odhB (Dihydrolipoyllysine-residue succinyltransferase component of 2-oxoglutarate dehydrogenase complex), Bacillus subtilis

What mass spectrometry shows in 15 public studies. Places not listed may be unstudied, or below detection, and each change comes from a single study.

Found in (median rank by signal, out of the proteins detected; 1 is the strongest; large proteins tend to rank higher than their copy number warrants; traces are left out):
pellicle biofilm	no. 45 of 2500 (1 study)
cultured cells	no. 120 of 1600 (9 studies, middle half 72 to 130)
spores	no. 470 of 1500 (2 studies, 120 to 810)
spores and germinating cells	no. 500 of 1500 (1 study)

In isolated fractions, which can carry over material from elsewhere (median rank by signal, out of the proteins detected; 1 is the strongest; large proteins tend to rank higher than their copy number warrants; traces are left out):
cultured cells, cytosol	no. 42 of 930 (2 studies, 29 to 54)
cultured cells, soluble fraction	no. 95 of 1700 (1 study)

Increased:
Bacillus subtilis PY79 wild-type cells; 3% ethanol (60 min) vs untreated: 4× (n=3)
Bacillus subtilis PY79 cells with clean deletion of rsbRA-rsbS and all other stressosome components; 3% ethanol (60 min) vs untreated, in stressosome deletion strain: 4× (n=3)
Bacillus subtilis PY79 cells with stop codons in rsbRA and rsbS and deletion of other stressosome components; 3% ethanol (60 min) vs untreated, in rsbRA/rsbS stop-codon strain: 2.6× (n=3)
Bacillus subtilis cultures grown in LB medium at 37 °C; 15 min at 54 °C vs before heat shock, wild type: 2.7× (n=3)
Bacillus subtilis cultures grown in LB medium at 37 °C; 30 min at 54 °C vs before heat shock, wild type: 3.7× (n=3)
Bacillus subtilis cultures grown in LB medium at 37 °C; 60 min at 54 °C vs before heat shock, wild type: 7.6× (n=3)
Bacillus subtilis cultures grown in LB medium at 37 °C; 30 min at 54 °C vs before heat shock, ymcA deletion: 2.6× (n=3)
Bacillus subtilis cultures grown in LB medium at 37 °C; 60 min at 54 °C vs before heat shock, ymcA deletion: 4.5× (n=3)
Bacillus subtilis 168 cells grown in LB; transition phase vs late exponential phase, wild type: 1.5× (n=4)
Bacillus subtilis 168 cells grown in LB; transition phase vs late exponential phase, ymcA deletion: 3.4× (n=4)
Bacillus subtilis 168 cells grown in LB; transition phase vs late exponential phase, (p)ppGpp0 mutant: 1.7× (n=4)
Bacillus subtilis 168 cells grown in LB; transition phase vs late exponential phase, (p)ppGpp0 ymcA double mutant: 3.3× (n=4)

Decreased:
Bacillus subtilis cultures grown in LB medium at 37 °C; ymcA deletion vs wild type, 60 min after shift to 54 °C: 1.7× (n=3)
Bacillus subtilis 168 cells grown in LB; ymcA deletion vs wild type, late exponential phase: 2.1× (n=4)
Bacillus subtilis 168 cells grown in LB; ymcA deletion vs (p)ppGpp0 parent, late exponential phase: 3.1× (n=4)